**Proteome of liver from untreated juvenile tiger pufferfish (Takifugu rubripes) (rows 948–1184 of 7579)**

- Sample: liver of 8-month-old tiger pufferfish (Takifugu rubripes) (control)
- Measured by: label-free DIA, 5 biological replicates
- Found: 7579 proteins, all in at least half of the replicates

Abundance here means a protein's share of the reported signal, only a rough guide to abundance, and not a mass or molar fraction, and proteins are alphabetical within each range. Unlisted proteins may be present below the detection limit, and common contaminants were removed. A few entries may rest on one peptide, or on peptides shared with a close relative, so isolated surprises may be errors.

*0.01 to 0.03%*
- A0A3B5JU77 Protein 4.1
- A0A3B5JXP8 B box-type domain-containing protein
- A0A3B5JY84 Profilin
- A0A3B5K208 protein disulfide-isomerase
- A0A3B5K3K7 Ig-like domain-containing protein
- A0A3B5K912 Prostaglandin E synthase 3
- A0A3B5KF61 Tyrosine 3-monooxygenase/tryptophan 5-monooxygenase activation protein beta
- A0A3B5KHX8 Ubiquitin carboxyl-terminal hydrolase
- A0A3B5KMC2 NAD(P)(+)--arginine ADP-ribosyltransferase
- A0A3B5KNH7 NACHT domain-containing protein
- A0A674M968 Septin
- A0A674MAV2 6-phosphofructo-2-kinase/fructose-2,6-biphosphatase 4b
- A0A674MAW8 Tetraspanin
- A0A674MB66 Sorting nexin
- A0A674MBM4 Short chain dehydrogenase/reductase family 39U, member 1
- A0A674MC64 Cytochrome P450, family 27, subfamily A, polypeptide 7
- A0A674MDE3 RNA helicase
- A0A674ME12 cysteine desulfurase
- A0A674MG24 Low density lipoprotein receptor-related protein associated protein 1
- A0A674MJW6 Carnitine O-acetyltransferase a
- A0A674MTC4 Mitochondrial glutamate carrier 1
- A0A674MTR1 Prosaposin
- A0A674MW08 UDP-glucuronosyltransferase
- A0A674N0V0 Poly A binding protein, cytoplasmic 1 b
- A0A674N1P3 Metalloendopeptidase
- A0A674N5P3 LRRCT domain-containing protein
- A0A674NGL2 Serpin domain-containing protein
- A0A674NH30 Metalloendopeptidase
- A0A674NK21 Proteasome subunit beta
- A0A674NRA1 Complement component C8 beta chain
- A0A674NRF9 Ig-like domain-containing protein
- A0A674P1U5 MacroH2A.2 histone
- A0A674P2V7 DNA damage-binding protein 1
- A0A674PNP9 Caspase a
- A0A674PNT0 Hydroxyacylglutathione hydrolase, mitochondrial
- A0A674PRR4 Transferrin-a
- A1CF APOBEC1 complementation factor
- aacs Acetoacetyl-CoA synthetase
- acaca acetyl-CoA carboxylase
- acat1 acetyl-CoA C-acetyltransferase
- acy1 N-acyl-aliphatic-L-amino acid amidohydrolase
- adhfe1 Hydroxyacid-oxoacid transhydrogenase, mitochondrial
- afg3l2 AFG3 like matrix AAA peptidase subunit 2
- AHCYL1 Adenosylhomocysteinase like 2b
- aldh16a1 Aldehyde dehydrogenase 16 family member A1
- aldh1a2 Retinal dehydrogenase 2
- alg5 dolichyl-phosphate beta-glucosyltransferase
- ALYREF Aly/REF export factor
- ANPEP Aminopeptidase
- apex1 exodeoxyribonuclease III
- asl Argininosuccinate lyase
- ASNA1 Guided entry of tail-anchored proteins factor 3, ATPase
- atp5f1d ATP synthase F1 subunit delta
- ATP5PD ATP synthase subunit d, mitochondrial
- B9ZZN8 MHC class II alpha chain
- bccip Protein BCCIP homolog
- blvrb Biliverdin reductase B
- bpnt1 3'(2'),5'-bisphosphate nucleotidase 1
- BZW1 Basic leucine zipper and W2 domains 1
- cab39l Calcium binding protein 39 like
- cald1a Caldesmon 1b
- cand1 Cullin-associated NEDD8-dissociated protein 1
- cct2 T-complex protein 1 subunit beta
- cct7 T-complex protein 1 subunit eta
- CDC37 Hsp90 co-chaperone Cdc37
- chkb ethanolamine kinase
- chmp2a Charged multivesicular body protein 2a
- cirbp Cold inducible RNA binding protein
- cldn3b Claudin 3b
- clta Clathrin light chain
- cope Coatomer subunit epsilon
- cpox coproporphyrinogen oxidase
- CPT1A Carnitine palmitoyltransferase 1Ab (liver)
- crym Ketimine reductase mu-crystallin
- cse1l Exportin-2
- CTRC pancreatic elastase II
- ctrl chymotrypsin
- dap Death-associated protein
- dcxr Dicarbonyl and L-xylulose reductase
- dera deoxyribose-phosphate aldolase
- dhcr24 24-dehydrocholesterol reductase
- dhrs11 Dehydrogenase/reductase 11
- dnajc3 DnaJ homolog subfamily C member 3
- dnm2 Interferon-induced GTP-binding protein Mx
- dpp3 Dipeptidyl peptidase 3
- eif2s2 Eukaryotic translation initiation factor 2 subunit 2
- eif3i Eukaryotic translation initiation factor 3 subunit I
- EIF3K Eukaryotic translation initiation factor 3 subunit K
- eml2 EMAP like 2
- ewsr1 EWS RNA binding protein 1
- fdps Farnesyl pyrophosphate synthase
- FKBP3 peptidylprolyl isomerase
- GART Trifunctional purine biosynthetic protein adenosine-3
- glrx3 Glutaredoxin 3
- gne Glucosamine (UDP-N-acetyl)-2-epimerase/N-acetylmannosamine kinase
- gstk1 Glutathione S-transferase kappa
- gys2 Glycogen [starch] synthase
- H2S6M8 HECT domain-containing protein
- H2T7G1 Methionine aminopeptidase
- H2UQN7 Heterogeneous nuclear ribonucleoprotein A0b
- hao1 Hydroxyacid oxidase 1
- HSPA2 Heat shock protein family A (Hsp70) member 2
- IgVH IGHV1S17
- iyd iodotyrosine deiodinase
- kpnb1 Karyopherin subunit beta 1
- lancl1 Glutathione S-transferase LANCL1
- LARP1 La ribonucleoprotein 1, translational regulator
- lmnb1 Lamin B1
- LOC100653420 Prominin 2
- LOC101061043 High density lipoprotein binding protein
- LOC101061105 Anion exchange protein
- LOC101061577 Ubiquitin-associated and SH3 domain-containing protein B-like
- LOC101062326 KH domain-containing, RNA-binding, signal transduction-associated protein 1-like
- LOC101062556 EH domain-containing protein 1-like
- LOC101062985 RNA-binding protein FUS
- LOC101063493 Glutamine amidotransferase-like class 1 domain-containing protein 3A, mitochondrial
- LOC101063660 Digestive cysteine proteinase 1-like
- LOC101064643 GTP cyclohydrolase 1
- LOC101065448 Large neutral amino acids transporter small subunit 3
- LOC101065989 Adapter molecule crk
- LOC101066271 Uncharacterized LOC101066271
- LOC101066482 Rab GDP dissociation inhibitor
- LOC101067226 Receptor expression-enhancing protein
- LOC101067966 Solute carrier family 13 member 5-like
- LOC101068194 Alpha-2-antiplasmin-like
- LOC101068229 26S proteasome non-ATPase regulatory subunit 3
- LOC101068338 Sodium/potassium-transporting ATPase subunit beta
- LOC101068481 Trans-1,2-dihydrobenzene-1,2-diol dehydrogenase
- LOC101069338 Acyltransferase
- LOC101069758 2-iminobutanoate/2-iminopropanoate deaminase-like
- LOC101069843 Very-long-chain 3-oxoacyl-CoA reductase-B-like
- LOC101070032 Tropomyosin alpha-4 chain-like
- LOC101070372 Adenylosuccinate synthetase
- LOC101070839 Cytochrome b-c1 complex subunit 10
- LOC101070853 Alpha-2-macroglobulin-like protein 1
- LOC101071446 Type-4 ice-structuring protein LS-12-like
- LOC101071892 Amino acid transporter
- LOC101072093 small monomeric GTPase
- LOC101072218 Probable low-specificity L-threonine aldolase 2
- LOC101072524 Vacuolar proton pump subunit B
- LOC101073342 Phosphomannomutase
- LOC101073483 long-chain-fatty-acid--CoA ligase
- LOC101073778 Metalloendopeptidase
- LOC101074115 Beta-centractin
- LOC101074911 RNA-binding protein with serine-rich domain 1-like
- LOC101075102 Elongation of very long chain fatty acids protein
- LOC101075608 Transmembrane protein 109-like
- LOC101075981 Fructose-bisphosphate aldolase
- LOC101076658 Pre-B-cell leukemia transcription factor-interacting protein 1-like
- LOC101077645 long-chain-fatty-acid--CoA ligase
- LOC101077689 Splicing factor U2AF 35 kDa subunit
- LOC101078139 Monocarboxylate transporter 7
- LOC101078323 glutamine--fructose-6-phosphate transaminase (isomerizing)
- LOC101078406 Aly/REF export factor
- LOC101078409 Sorting and assembly machinery component 50 homolog B
- LOC101078479 Transmembrane emp24 domain-containing protein 11-like
- LOC101078789 Myosin light polypeptide 6-like
- LOC101080242 Eukaryotic translation initiation factor 4 gamma 1-like
- LOC105418980 Uncharacterized LOC105418980
- LOC105419466 Cystatin-B-like
- LOC115246418 Macrophage migration inhibitory factor
- LOC115248479 LRP chaperone MESD
- LOC115252165 UDP-glucuronosyltransferase 2A1-like
- LOC115252790 Transmembrane 7 superfamily member 2
- lss Terpene cyclase/mutase family member
- man2b1 Alpha-mannosidase
- manf Mesencephalic astrocyte derived neurotrophic factor
- mapre1 Microtubule-associated protein RP/EB family member 1
- MGST3 Microsomal glutathione S-transferase 3
- mlec Malectin
- ndufa10 NADH dehydrogenase [ubiquinone] 1 alpha subcomplex subunit 10, mitochondrial
- ndufa6 NADH dehydrogenase [ubiquinone] 1 alpha subcomplex subunit 6
- ndufb10 NADH dehydrogenase [ubiquinone] 1 beta subcomplex subunit 10
- ndufb9 NADH dehydrogenase [ubiquinone] 1 beta subcomplex subunit 9
- ndufs2 NADH dehydrogenase [ubiquinone] iron-sulfur protein 2, mitochondrial
- ndufs7 NADH dehydrogenase [ubiquinone] iron-sulfur protein 7, mitochondrial
- nop58 NOP58 ribonucleoprotein
- pa2g4 Proliferation-associated 2G4
- paip1 Poly(A) binding protein interacting protein 1
- park7 protein deglycase
- PCBP2 Poly(rC)-binding protein 2-like
- pdcd6ip Programmed cell death 6 interacting protein
- pdhb Pyruvate dehydrogenase E1 component subunit beta
- pecr Peroxisomal trans-2-enoyl-CoA reductase
- ponzr1 Plac8 onzin related protein 1
- ppat Amidophosphoribosyltransferase
- PPP2CA Serine/threonine-protein phosphatase 2A catalytic subunit alpha isoform
- prc1 V-type proton ATPase subunit
- prkar1ab cAMP-dependent protein kinase type I-alpha regulatory subunit
- proc Vitamin K-dependent protein C
- prpf39 Pre-mRNA processing factor 39
- prxl2a Peroxiredoxin-like 2A
- PSMD11 26S proteasome non-ATPase regulatory subunit 11A
- psmd12 Proteasome 26S subunit, non-ATPase 12
- psmd14 Proteasome 26S subunit, non-ATPase 14
- psmd5 26S proteasome non-ATPase regulatory subunit 5
- Q66PG9 Trypsinogen
- rab2a Ras-related protein Rab-2A
- rcc1 Regulator of chromosome condensation
- rdh12 Retinol dehydrogenase 12
- rmdn1 Regulator of microtubule dynamics protein 1
- rsad2 S-adenosylmethionine-dependent nucleotide dehydratase RSAD2
- RTN1 Reticulon
- sacm1l phosphatidylinositol-3-phosphatase
- SF3B1 Splicing factor 3b subunit 1
- sf3b2 Splicing factor 3b subunit 2
- si:dkey-91i10.3 Si:dkey-91i10.3
- SIRT5 NAD-dependent protein deacylase sirtuin-5, mitochondrial
- skp1 S-phase kinase-associated protein 1
- slc22a16 Solute carrier family 22 member 16
- slc31a1 Copper transport protein
- snrnp200 Activating signal cointegrator 1 complex subunit 3
- snrpa1 Small nuclear ribonucleoprotein polypeptide A'
- snrpb Small nuclear ribonucleoprotein-associated protein
- snx9 Sorting nexin
- spcs1 Signal peptidase complex subunit 1
- spryd4 SPRY domain containing 4
- srp68 Signal recognition particle subunit SRP68
- srp72 Signal recognition particle subunit SRP72
- srsf7 Serine and arginine rich splicing factor 7
- ssb Small RNA binding exonuclease protection factor La
- stat3 Signal transducer and activator of transcription
- SUCLA2 Succinate--CoA ligase
- tbl2 Transducin beta like 2
- tfg Trafficking from ER to golgi regulator
- TIA1 TIA1 cytotoxic granule associated RNA binding protein like 1
- tkfc Triokinase/FMN cyclase
- tmco1 Calcium load-activated calcium channel
- tmed9 Transmembrane p24 trafficking protein 9
- tpmt thiopurine S-methyltransferase
- tram1 Translocation associated membrane protein 1
- UBL5 Ubiquitin-like protein 5
- ufl1 E3 UFM1-protein ligase 1
- UQCRFS1 Cytochrome b-c1 complex subunit Rieske, mitochondrial
- XDH Xanthine dehydrogenase/oxidase
- YBX2 Y-box binding protein 2
- zgc:55558 GTPase KRas